**Glucose-6-phosphate 1-dehydrogenase 2 (G6pd2), Mus musculus**

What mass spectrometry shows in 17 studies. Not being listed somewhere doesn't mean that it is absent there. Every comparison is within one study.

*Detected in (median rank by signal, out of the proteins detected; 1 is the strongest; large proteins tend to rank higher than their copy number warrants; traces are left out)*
- cone photoreceptors | rank 320 of 1100 (1 study)
- sperm | rank 820 of 4200 (3 studies, 400 to 1100)
- granulosa cells | rank 930 of 3200 (1 study)
- Th17 cells | rank 1100 of 3100 (1 study)
- cortical GFP-negative cells | rank 1600 of 4700 (1 study)
- colon (Mus musculus with Citrobacter rodentium) | rank 1700 of 4700 (1 study)
- testis | rank 2000 of 5500 (4 studies, 1000 to 2400)
- round spermatids | rank 3300 of 5200 (1 study)
- NIH-3T3 cells | rank 3900 of 5700 (1 study)

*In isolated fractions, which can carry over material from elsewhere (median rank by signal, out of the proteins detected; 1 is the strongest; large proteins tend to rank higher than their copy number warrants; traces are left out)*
- striatum, synaptosomes | rank 1500 of 7800 (1 study)

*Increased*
- round spermatids vs late diplotene spermatocytes — sorted male germ cells from mouse testis — quantified only in Round spermatids (n=3)

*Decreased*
- Mov10l1 conditional knockout vs littermate control — testes of adult mice — 17× (n=5)
- NHWD870 (4 mg/kg, 3 weeks) vs untreated — testis of six-week-old male C57 mice — 2× (n=3)

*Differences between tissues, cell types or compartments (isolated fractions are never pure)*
- GFP-positive interneurons vs GFP-negative cells, both sham — Mus musculus — 2.1× lower (n=6)